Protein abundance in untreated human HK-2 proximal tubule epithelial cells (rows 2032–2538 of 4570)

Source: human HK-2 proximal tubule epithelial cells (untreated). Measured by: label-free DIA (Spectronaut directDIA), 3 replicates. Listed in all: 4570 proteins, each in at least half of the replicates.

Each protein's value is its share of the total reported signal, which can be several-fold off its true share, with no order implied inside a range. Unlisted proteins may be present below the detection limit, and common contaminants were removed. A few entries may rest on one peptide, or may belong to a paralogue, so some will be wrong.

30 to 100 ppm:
Gene	Description
AAMDC	Mth938 domain-containing protein
AAMP	Angio-associated migratory cell protein
ABCE1	ATP-binding cassette sub-family E member 1
ABCF1	ATP-binding cassette sub-family F member 1
ABITRAM	Protein Abitram
ABRAXAS2	BRISC complex subunit Abraxas 2
ABT1	Activator of basal transcription 1
ACAD9	Complex I assembly factor ACAD9, mitochondrial
ACO1	Cytoplasmic aconitate hydratase
ACP2	Lysosomal acid phosphatase
ACP6	Lysophosphatidic acid phosphatase type 6
ACSF3	Malonate--CoA ligase ACSF3, mitochondrial
ACSL3	Fatty acid CoA ligase Acsl3
ACSL4	Long-chain-fatty-acid--CoA ligase 4
ACYP1	Acylphosphatase-1
ADO	2-aminoethanethiol dioxygenase
ADPRS	ADP-ribosylhydrolase ARH3
AGFG1	Arf-GAP domain and FG repeat-containing protein 1
AGO1	Protein argonaute-1
AIP	AH receptor-interacting protein
AKR7A2/AKR7L	Aflatoxin B1 aldehyde reductase member 2
ALAD	Delta-aminolevulinic acid dehydratase
AMFR	E3 ubiquitin-protein ligase AMFR
ANK3	Ankyrin-3
ANLN	Anillin
ANO6	Anoctamin-6
ANXA11	Annexin A11
AP1G1	AP-1 complex subunit gamma-1
AP3S1	AP-3 complex subunit sigma-1
AP3S2	AP-3 complex subunit sigma-2
APIP	Methylthioribulose-1-phosphate dehydratase
ARGLU1	Arginine and glutamate-rich protein 1
ARHGEF1	Rho guanine nucleotide exchange factor 1
ARID1A	AT-rich interactive domain-containing protein 1A
ATG3	Ubiquitin-like-conjugating enzyme ATG3
ATG4B	Cysteine protease ATG4B
ATN1	Atrophin-1
ATP13A3	Polyamine-transporting ATPase 13A3
ATP2A1	Sarcoplasmic/endoplasmic reticulum calcium ATPase 1
ATP5MK	ATP synthase F(0) complex subunit k, mitochondrial
ATP6AP2	Renin receptor
ATRX	Transcriptional regulator ATRX
BAG2	BAG family molecular chaperone regulator 2
BAIAP2	BAR/IMD domain-containing adapter protein 2
BBLN	Bublin coiled-coil protein
BCAT2	Branched-chain-amino-acid aminotransferase, mitochondrial
BCKDHA	2-oxoisovalerate dehydrogenase subunit alpha, mitochondrial
BDH2	Dehydrogenase/reductase SDR family member 6
BICC1	Protein bicaudal C homolog 1
BIRC6	Dual E2 ubiquitin-conjugating enzyme/E3 ubiquitin-protein ligase BIRC6
BLVRB	Flavin reductase (NADPH)
BUD31	Protein BUD31 homolog
BZW2	eIF5-mimic protein 1
C12orf57	Protein C10
C1orf50	Uncharacterized protein C1orf50
CASP2	Caspase-2
CASP6	Caspase-6
CBFB	Core-binding factor subunit beta
CBX8	Chromobox protein homolog 8
CCDC124	Coiled-coil domain-containing protein 124
CCDC63	Coiled-coil domain-containing protein 63
CDC40	Pre-mRNA-processing factor 17
CDC73	Parafibromin
CDCA8	Borealin
CDK2AP2	Cyclin-dependent kinase 2-associated protein 2
CDKN2AIPNL	CDKN2AIP N-terminal-like protein
CEPT1	Choline/ethanolaminephosphotransferase 1
CFAP36	Cilia- and flagella-associated protein 36
CHAF1A	Chromatin assembly factor 1 subunit A
CHAF1B	Chromatin assembly factor 1 subunit B
CHMP1B	Charged multivesicular body protein 1b
CHMP3	Charged multivesicular body protein 3
CIAO1	Probable cytosolic iron-sulfur protein assembly protein CIAO1
CIAO2A	Cytosolic iron-sulfur assembly component 2A
CIC	Protein capicua homolog
CIT	Citron Rho-interacting kinase
CLPB	Mitochondrial disaggregase
CMC1	COX assembly mitochondrial protein homolog
COA3	Cytochrome c oxidase assembly factor 3 homolog, mitochondrial
COBLL1	Cordon-bleu protein-like 1
COG1	Conserved oligomeric Golgi complex subunit 1
COG4	Conserved oligomeric Golgi complex subunit 4
COMMD8	COMM domain-containing protein 8
COMMD9	COMM domain-containing protein 9
COMT	Catechol O-methyltransferase
COPE	Coatomer subunit epsilon
COPS6	COP9 signalosome complex subunit 6
COQ9	Ubiquinone biosynthesis protein COQ9, mitochondrial
CPSF3	Cleavage and polyadenylation specificity factor subunit 3
CPSF4	Cleavage and polyadenylation specificity factor subunit 4
CREBBP	CREB-binding protein
CRNKL1	Crooked neck-like protein 1
CRTAP	Cartilage-associated protein
CSAD	Cysteine sulfinic acid decarboxylase
CSNK1A1	Casein kinase I isoform alpha
CSNK1D	Casein kinase I isoform delta
CSRP2	Cysteine and glycine-rich protein 2
CSTF3	Cleavage stimulation factor subunit 3
CTPS2	CTP synthase 2
CUEDC2	CUE domain-containing protein 2
CUL3	Cullin-3
CUL4B	Cullin-4B
CUX1	Homeobox protein cut-like 1
CUX2	Homeobox protein cut-like 2
DCAF7	DDB1- and CUL4-associated factor 7
DCK	Deoxycytidine kinase
DCLK1	Serine/threonine-protein kinase DCLK1
DCPS	m7GpppX diphosphatase
DCTN3	Dynactin subunit 3
DDAH1	N(G),N(G)-dimethylarginine dimethylaminohydrolase 1
DDX41	Probable ATP-dependent RNA helicase DDX41
DERPC	Decreased expression in renal and prostate cancer protein
DHCR7	7-dehydrocholesterol reductase
DHRS4	Dehydrogenase/reductase SDR family member 4
DHX16	Pre-mRNA-splicing factor ATP-dependent RNA helicase DHX16
DHX37	Probable ATP-dependent RNA helicase DHX37
DHX38	Pre-mRNA-splicing factor ATP-dependent RNA helicase PRP16
DIAPH1	Protein diaphanous homolog 1
DIS3L2	DIS3-like exonuclease 2
DMAP1	DNA methyltransferase 1-associated protein 1
DNAJB2	DnaJ homolog subfamily B member 2
DNAJC13	DnaJ homolog subfamily C member 13
DNAJC19	Mitochondrial import inner membrane translocase subunit TIM14
DNMT3A	DNA (cytosine-5)-methyltransferase 3A
DTD1	D-aminoacyl-tRNA deacylase 1
DTNBP1	Dysbindin
DYNC1LI2	Cytoplasmic dynein 1 light intermediate chain 2
DYRK1A	Dual specificity tyrosine-phosphorylation-regulated kinase 1A
EHD4	EH domain-containing protein 4
EIF1AD	Probable RNA-binding protein EIF1AD
EIF2B1	Translation initiation factor eIF2B subunit alpha
EIF2B3	Translation initiation factor eIF2B subunit gamma
EIF2B4	Translation initiation factor eIF2B subunit delta
EIF2B5	Translation initiation factor eIF2B subunit epsilon
EIF4ENIF1	Eukaryotic translation initiation factor 4E transporter
ELP1	Elongator complex protein 1
EMSY	BRCA2-interacting transcriptional repressor EMSY
EPS15L1	Epidermal growth factor receptor substrate 15-like 1
EPS8L2	Epidermal growth factor receptor kinase substrate 8-like protein 2
ERBIN	Erbin
ERGIC1	Endoplasmic reticulum-Golgi intermediate compartment protein 1
ERLIN1	Erlin-1
ERMP1	Endoplasmic reticulum metallopeptidase 1
ESS2	Splicing factor ESS-2 homolog
ETV6	Transcription factor ETV6
EXOC7	Exocyst complex component 7
EXOSC1	Exosome complex component CSL4
EXOSC10	Exosome complex component 10
EXOSC2	Exosome complex component RRP4
EXOSC6	Exosome complex component MTR3
EZH2	Histone-lysine N-methyltransferase EZH2
FAHD1	Oxaloacetate tautomerase FAHD1, mitochondrial
FAM168A	Protein FAM168A
FGFR1OP2	FGFR1 oncogene partner 2
FIZ1	Flt3-interacting zinc finger protein 1
FLOT1	Flotillin-1
FOXK2	Forkhead box protein K2
FUT11	GDP-fucose protein O-fucosyltransferase 4
GAA	Lysosomal alpha-glucosidase
GABPB1	GA-binding protein subunit beta-1
GBF1	Golgi-specific brefeldin A-resistance guanine nucleotide exchange factor 1
GCC1	GRIP and coiled-coil domain-containing protein 1
GGA1	ADP-ribosylation factor-binding protein GGA1
GGCT	Gamma-glutamylcyclotransferase
GID8	Glucose-induced degradation protein 8 homolog
GINS2	DNA replication complex GINS protein PSF2
GIT2	ARF GTPase-activating protein GIT2
GLA	Alpha-galactosidase A
GLRX3	Glutaredoxin-3
GMEB2	Glucocorticoid modulatory element-binding protein 2
GMPPB	Mannose-1-phosphate guanylyltransferase catalytic subunit beta
GNL3L	Guanine nucleotide-binding protein-like 3-like protein
GOLGA3	Golgin subfamily A member 3
GOLGA7	Golgin subfamily A member 7
GPCPD1	Glycerophosphocholine phosphodiesterase GPCPD1
GPD1L	Glycerol-3-phosphate dehydrogenase 1-like protein
GPHN	Gephyrin
GRB7	Growth factor receptor-bound protein 7
GRK2	Beta-adrenergic receptor kinase 1
GRN	Progranulin
GTF2F1	General transcription factor IIF subunit 1
GTF2F2	General transcription factor IIF subunit 2
GTF2I	General transcription factor II-I
HAT1	Histone acetyltransferase type B catalytic subunit
HAUS1	HAUS augmin-like complex subunit 1
HBS1L	HBS1-like protein
HDDC3	Guanosine-3',5'-bis(diphosphate) 3'-pyrophosphohydrolase MESH1
HECTD1	E3 ubiquitin-protein ligase HECTD1
HEXB	Beta-hexosaminidase subunit beta
HGS	Hepatocyte growth factor-regulated tyrosine kinase substrate
HSPBAP1	HSPB1-associated protein 1
IGBP1	Immunoglobulin-binding protein 1
IGF2BP1	Insulin-like growth factor 2 mRNA-binding protein 1
ILF2	Interleukin enhancer-binding factor 2
INTS13	Integrator complex subunit 13
IPO4	Importin-4
IQGAP3	Ras GTPase-activating-like protein IQGAP3
IVNS1ABP	Influenza virus NS1A-binding protein
KCMF1	E3 ubiquitin-protein ligase KCMF1
KDM2A	Lysine-specific demethylase 2A
KIAA2013	Uncharacterized protein KIAA2013
KIF1A	Kinesin-like protein KIF1A
KIF22	Kinesin-like protein KIF22
KIF3A	Kinesin-like protein KIF3A
KIF3B	Kinesin-like protein KIF3B
KLC1	Kinesin light chain 1
KRT19	Keratin, type I cytoskeletal 19
KRT7	Keratin, type II cytoskeletal 7
KTN1	Kinectin
LARP4	La-related protein 4
LARS2	Leucine--tRNA ligase, mitochondrial
LIN52	Protein lin-52 homolog
LMAN2	Vesicular integral-membrane protein VIP36
LRP1	Prolow-density lipoprotein receptor-related protein 1
LSM14A	Protein LSM14 homolog A
LUZP1	Leucine zipper protein 1
LYPLA2	Acyl-protein thioesterase 2
MACF1	Microtubule-actin cross-linking factor 1, isoforms 1/2/3/4/5
MAD2L1	Mitotic spindle assembly checkpoint protein MAD2A
MAEA	E3 ubiquitin-protein transferase MAEA
MAIP1	m-AAA protease-interacting protein 1, mitochondrial
MAP1S	Microtubule-associated protein 1S
MAP2	Microtubule-associated protein 2
MAP2K3	Dual specificity mitogen-activated protein kinase kinase 3
MAPK7	Mitogen-activated protein kinase 7
MARK2	Serine/threonine-protein kinase MARK2
MBD2	Methyl-CpG-binding domain protein 2
MCL1	Induced myeloid leukemia cell differentiation protein Mcl-1
MED18	Mediator of RNA polymerase II transcription subunit 18
MED21	Mediator of RNA polymerase II transcription subunit 21
MED24	Mediator of RNA polymerase II transcription subunit 24
MEMO1	Protein MEMO1
METTL26	Methyltransferase-like 26
MME	Neprilysin
MND1	Meiotic nuclear division protein 1 homolog
MOB1B	MOB kinase activator 1B
MOGS	Mannosyl-oligosaccharide glucosidase
MPP1	55 kDa erythrocyte membrane protein
MRE11	Double-strand break repair protein MRE11
MRPL1	Large ribosomal subunit protein uL1m
MRPL13	Large ribosomal subunit protein uL13m
MRPL2	Large ribosomal subunit protein uL2m
MRPL40	Large ribosomal subunit protein mL40
MRPL46	Large ribosomal subunit protein mL46
MRPL47	Large ribosomal subunit protein uL29m
MRPL53	Large ribosomal subunit protein mL53
MRPS25	Small ribosomal subunit protein mS25
MRPS31	Small ribosomal subunit protein mS31
MRPS34	Small ribosomal subunit protein mS34
MRPS5	Small ribosomal subunit protein uS5m
MRTO4	mRNA turnover protein 4 homolog
MSTO1	Protein misato homolog 1
MTX1	Metaxin-1
MTX2	Metaxin-2
MYO1B	Unconventional myosin-Ib
NAA11	N-alpha-acetyltransferase 11
NAE1	NEDD8-activating enzyme E1 regulatory subunit
NAGLU	Alpha-N-acetylglucosaminidase
NANP	N-acylneuraminate-9-phosphatase
NAT10	RNA cytidine acetyltransferase
NCAPG	Condensin complex subunit 3
NDUFA6	NADH dehydrogenase [ubiquinone] 1 alpha subcomplex subunit 6
NDUFA7	NADH dehydrogenase [ubiquinone] 1 alpha subcomplex subunit 7
NDUFS2	NADH dehydrogenase [ubiquinone] iron-sulfur protein 2, mitochondrial
NDUFS4	NADH dehydrogenase [ubiquinone] iron-sulfur protein 4, mitochondrial
NDUFS5	NADH dehydrogenase [ubiquinone] iron-sulfur protein 5
NDUFV2	NADH dehydrogenase [ubiquinone] flavoprotein 2, mitochondrial
NENF	Neudesin
NFYA	Nuclear transcription factor Y subunit alpha
NHLH1	Helix-loop-helix protein 1
NIBAN2	Protein Niban 2
NME1	Nucleoside diphosphate kinase A
NMRAL1	NmrA-like family domain-containing protein 1
NMT2	Glycylpeptide N-tetradecanoyltransferase 2
NOB1	RNA-binding protein NOB1
NOP14	Nucleolar protein 14
NPM3	Nucleoplasmin-3
NSMCE4A	Non-structural maintenance of chromosomes element 4 homolog A
NTAN1	Protein N-terminal asparagine amidohydrolase
NUDT2	Bis(5'-nucleosyl)-tetraphosphatase [asymmetrical]
NUDT3	Diphosphoinositol polyphosphate phosphohydrolase 1
NUP107	Nuclear pore complex protein Nup107
NUP58	Nucleoporin p58/p45
NUP85	Nuclear pore complex protein Nup85
OGDHL	2-oxoglutarate dehydrogenase-like, mitochondrial
ORC4	Origin recognition complex subunit 4
ORMDL1	ORM1-like protein 1
OSBPL8	Oxysterol-binding protein-related protein 8
OSBPL9	Oxysterol-binding protein-related protein 9
OTUD4	OTU domain-containing protein 4
OTUD6B	Deubiquitinase OTUD6B
OXSR1	Serine/threonine-protein kinase OSR1
PAK4	Serine/threonine-protein kinase PAK 4
PALS1	Protein PALS1
PARN	Poly(A)-specific ribonuclease PARN
PAX8	Paired box protein Pax-8
PCBP3	Poly(rC)-binding protein 3
PDIA5	Protein disulfide-isomerase A5
PDK3	[Pyruvate dehydrogenase (acetyl-transferring)] kinase isozyme 3, mitochondrial
PDLIM1	PDZ and LIM domain protein 1
PDS5A	Sister chromatid cohesion protein PDS5 homolog A
PES1	Pescadillo homolog
PEX6	Peroxisomal ATPase PEX6
PFKFB2	6-phosphofructo-2-kinase/fructose-2,6-bisphosphatase 2
PHACTR4	Phosphatase and actin regulator 4
PHF2	Lysine-specific demethylase PHF2
PHF6	PHD finger protein 6
PHLDB2	Pleckstrin homology-like domain family B member 2
PIP4K2A	Phosphatidylinositol 5-phosphate 4-kinase type-2 alpha
PITHD1	PITH domain-containing protein 1
PKP1	Plakophilin-1
PLSCR3	Phospholipid scramblase 3
PNP	Purine nucleoside phosphorylase
POLD3	DNA polymerase delta subunit 3
POLDIP3	Polymerase delta-interacting protein 3
POLR2F	DNA-directed RNA polymerases I, II, and III subunit RPABC2
POLR2H	DNA-directed RNA polymerases I, II, and III subunit RPABC3
POLR3F	DNA-directed RNA polymerase III subunit RPC6
POP1	Ribonucleases P/MRP protein subunit POP1
PPFIA1	Liprin-alpha-1
PPHLN1	Periphilin-1
PPIF	Peptidyl-prolyl cis-trans isomerase F, mitochondrial
PPP1R11	E3 ubiquitin-protein ligase PPP1R11
PPP2R1B	Serine/threonine-protein phosphatase 2A 65 kDa regulatory subunit A beta isoform
PPP2R2D	Serine/threonine-protein phosphatase 2A 55 kDa regulatory subunit B delta isoform
PPP4R1	Serine/threonine-protein phosphatase 4 regulatory subunit 1
PPTC7	Protein phosphatase PTC7 homolog
PRAF2	PRA1 family protein 2
PRKCD	Protein kinase C delta type
PRMT3	Protein arginine N-methyltransferase 3
PRODH	Proline dehydrogenase 1, mitochondrial
PRPF38B	Pre-mRNA-splicing factor 38B
PRRC1	Protein PRRC1
PRXL2B	Prostamide/prostaglandin F synthase
PSAT1	Phosphoserine aminotransferase
PSMD5	26S proteasome non-ATPase regulatory subunit 5
PSMF1	Proteasome inhibitor PI31 subunit
PSMG1	Proteasome assembly chaperone 1
PTPN12	Tyrosine-protein phosphatase non-receptor type 12
PTPN6	Tyrosine-protein phosphatase non-receptor type 6
QRSL1	Glutamyl-tRNA(Gln) amidotransferase subunit A, mitochondrial
QTRT1	Queuine tRNA-ribosyltransferase catalytic subunit 1
QTRT2	Queuine tRNA-ribosyltransferase accessory subunit 2
RAB23	Ras-related protein Rab-23
RAB3A	Ras-related protein Rab-3A
RAB3IL1	Guanine nucleotide exchange factor for Rab-3A
RAB4A	Ras-related protein Rab-4A
RAB5IF	GEL complex subunit OPTI
RAB8A	Ras-related protein Rab-8A
RABAC1	Prenylated Rab acceptor protein 1
RABEP1	Rab GTPase-binding effector protein 1
RAD51	DNA repair protein RAD51 homolog 1
RAI14	Ankycorbin
RBBP9	Serine hydrolase RBBP9
RBCK1	RanBP-type and C3HC4-type zinc finger-containing protein 1
RBM24/RBM38	RNA-binding protein 24
RBM4	RNA-binding protein 4
RBM6	RNA-binding protein 6
RBPJ	Recombining binding protein suppressor of hairless
RFC3	Replication factor C subunit 3
RHOT2	Mitochondrial Rho GTPase 2
RIOK1	Serine/threonine-protein kinase RIO1
RNASEH2A	Ribonuclease H2 subunit A
RNF13	E3 ubiquitin-protein ligase RNF13
ROCK1	Rho-associated protein kinase 1
RPIA	Ribose-5-phosphate isomerase
RPN2	Dolichyl-diphosphooligosaccharide--protein glycosyltransferase subunit 2
RPS19BP1	Active regulator of SIRT1
RPS6KA4	Ribosomal protein S6 kinase alpha-4
RRAGC	Ras-related GTP-binding protein C
RRAS2	Ras-related protein R-Ras2
RRP12	RRP12-like protein
RSRC1	Serine/Arginine-related protein 53
RTKN	Rhotekin
S100A13	Protein S100-A13
S100A8	Protein S100-A8
SAFB2	Scaffold attachment factor B2
SAMM50	Sorting and assembly machinery component 50 homolog
SCAMP1	Secretory carrier-associated membrane protein 1
SCLY	Selenocysteine lyase
SDCBP	Syntenin-1
SEC24A	Protein transport protein Sec24A
SEC24B	Protein transport protein Sec24B
SEC63	Translocation protein SEC63 homolog
SELENOF	Selenoprotein F
SENP7	Sentrin-specific protease 7
SEPHS2	Selenide, water dikinase 2
SEPTIN8	Septin-8
SEPTIN9	Septin-9
SF3B4	Splicing factor 3B subunit 4
SFXN3	Sideroflexin-3
SH3BP2	SH3 domain-binding protein 2
SH3BP5L	SH3 domain-binding protein 5-like
SHROOM3	Protein Shroom3
SKIC8	Superkiller complex protein 8
SLC12A2	Solute carrier family 12 member 2
SLC12A4	Solute carrier family 12 member 4
SLC25A20	Mitochondrial carnitine/acylcarnitine carrier protein
SLTM	SAFB-like transcription modulator
SMAD2	Mothers against decapentaplegic homolog 2
SMAD3	Mothers against decapentaplegic homolog 3
SMAD4	Mothers against decapentaplegic homolog 4
SMAP1	Stromal membrane-associated protein 1
SMARCD2	SWI/SNF-related matrix-associated actin-dependent regulator of chromatin subfamily D member 2
SMARCD3	SWI/SNF-related matrix-associated actin-dependent regulator of chromatin subfamily D member 3
SMG5	Nonsense-mediated mRNA decay factor SMG5
SMN1	Survival motor neuron protein
SMTN	Smoothelin
SNRNP27	U4/U6.U5 small nuclear ribonucleoprotein 27 kDa protein
SPATS2	Spermatogenesis-associated serine-rich protein 2
SPECC1L	Cytospin-A
SQOR	Sulfide:quinone oxidoreductase, mitochondrial
SRA1	Steroid receptor RNA activator 1
SREK1	Splicing regulatory glutamine/lysine-rich protein 1
SRP19	Signal recognition particle 19 kDa protein
SRP72	Signal recognition particle subunit SRP72
SRPK1	SRSF protein kinase 1
SS18	Protein SSXT
SSR1	Translocon-associated protein subunit alpha
SSR4	Translocon-associated protein subunit delta
STAG2	Cohesin subunit SA-2
STAT3	Signal transducer and activator of transcription 3
STAU2	Double-stranded RNA-binding protein Staufen homolog 2
STOM	Stomatin
SUGT1	Protein SGT1 homolog
SUMF1	Formylglycine-generating enzyme
SUZ12	Polycomb protein SUZ12
SYK	Tyrosine-protein kinase SYK
SYVN1	E3 ubiquitin-protein ligase synoviolin
TACC1	Transforming acidic coiled-coil-containing protein 1
TAF15	TATA-binding protein-associated factor 2N
TAF6	Transcription initiation factor TFIID subunit 6
TAGLN	Transgelin
TAP1	Antigen peptide transporter 1
TBC1D17	TBC1 domain family member 17
TBCC	Tubulin-specific chaperone C
TCOF1	Treacle protein
TERF2IP	Telomeric repeat-binding factor 2-interacting protein 1
TFE3	Transcription factor E3
TFIP11	Tuftelin-interacting protein 11
THOC6	THO complex subunit 6
TIAL1	Nucleolysin TIAR
TIMELESS	Protein timeless homolog
TM9SF3	Transmembrane 9 superfamily member 3
TMED7	Transmembrane emp24 domain-containing protein 7
TMEM263	Transmembrane protein 263
TMX3	Protein disulfide-isomerase TMX3
TNRC6B	Trinucleotide repeat-containing gene 6B protein
TOM1	Target of Myb1 membrane trafficking protein
TP53BP2	Apoptosis-stimulating of p53 protein 2
TPMT	Thiopurine S-methyltransferase
TRAPPC13	Trafficking protein particle complex subunit 13
TRIP12	E3 ubiquitin-protein ligase TRIP12
TRIP6	Thyroid receptor-interacting protein 6
TRMT2A	tRNA (uracil-5-)-methyltransferase homolog A
TRMT5	tRNA (guanine(37)-N(1))-methyltransferase
TSC22D2	TSC22 domain family protein 2
TSC22D4	TSC22 domain family protein 4
TTC38	Tetratricopeptide repeat protein 38
TTC5	Tetratricopeptide repeat protein 5
TXNL4A	Thioredoxin-like protein 4A
TYW5	tRNA wybutosine-synthesizing protein 5
UAP1	UDP-N-acetylhexosamine pyrophosphorylase
UBE2G2	Ubiquitin-conjugating enzyme E2 G2
UBE2L3	Ubiquitin-conjugating enzyme E2 L3
UBL4A	Ubiquitin-like protein 4A
UBLCP1	Ubiquitin-like domain-containing CTD phosphatase 1
UBQLN4	Ubiquilin-4
UBR1	E3 ubiquitin-protein ligase UBR1
UBR5	E3 ubiquitin-protein ligase UBR5
UBXN4	UBX domain-containing protein 4
UCK2	Uridine-cytidine kinase 2
UFL1	E3 UFM1-protein ligase 1
UHRF1	E3 ubiquitin-protein ligase UHRF1
URB1	Nucleolar pre-ribosomal-associated protein 1
USP10	Ubiquitin carboxyl-terminal hydrolase 10
UTP23	rRNA-processing protein UTP23 homolog
UTP4	U3 small nucleolar RNA-associated protein 4 homolog
UTRN	Utrophin
VAC14	Protein VAC14 homolog
VCPIP1	Deubiquitinating protein VCPIP1
VMA12	Vacuolar ATPase assembly protein VMA12
VPS29	Vacuolar protein sorting-associated protein 29
VPS45	Vacuolar protein sorting-associated protein 45
VTI1A	Vesicle transport through interaction with t-SNAREs homolog 1A
WASF2	Actin-binding protein WASF2
WASHC4	WASH complex subunit 4
WDFY3	WD repeat and FYVE domain-containing protein 3
WDR3	WD repeat-containing protein 3
WDR46	WD repeat-containing protein 46
WDR62	WD repeat-containing protein 62
WIPI1	WD repeat domain phosphoinositide-interacting protein 1
XPO5	Exportin-5
YARS2	Tyrosine--tRNA ligase, mitochondrial
YEATS4	YEATS domain-containing protein 4
YJU2	Splicing factor YJU2
YPEL5	Protein yippee-like 5
ZBTB8OS	Protein archease
ZC3H14	Zinc finger CCCH domain-containing protein 14
ZC3HC1	Zinc finger C3HC-type protein 1
ZDHHC17	Palmitoyltransferase ZDHHC17
ZFP91	E3 ubiquitin-protein ligase ZFP91
ZMAT2	Zinc finger matrin-type protein 2
ZMYM4	Zinc finger MYM-type protein 4
ZNF622	Cytoplasmic 60S subunit biogenesis factor ZNF622
ZPR1	Zinc finger protein ZPR1
ZSCAN21	Zinc finger and SCAN domain-containing protein 21